== Lactoylglutathione lyase (gloA), Pseudomonas putida [Q88GF8] ==

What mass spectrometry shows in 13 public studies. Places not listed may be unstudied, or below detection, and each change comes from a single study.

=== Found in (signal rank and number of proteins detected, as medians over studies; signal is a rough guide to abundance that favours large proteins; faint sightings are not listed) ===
- cultured cells  no. 690 of 2000 (13 studies, middle half 590 to 960)

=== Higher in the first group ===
- gacA deletion vs parent strain — engineered Pseudomonas putida KT2440 strain 2162 cells — 1.5× (n=4)
- 48 h vs 8 h in deepwell plates — Pseudomonas putida KT2440 engineered strain 2595 — 1.9× (n=3)

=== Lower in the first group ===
- p-coumarate added to D-alanine and L-malate vs D-alanine and L-malate alone — engineered Pseudomonas putida KT2440 strain grown in M9 minimal medium — 1.7× (n=3)
- gacA E197K and fabB L77P double mutant vs parental strain, both grown in 100 mM acetate — genome-reduced Pseudomonas putida KT2440 SEM1.4 cells grown on acetate minimal medium — 1.8× (n=4)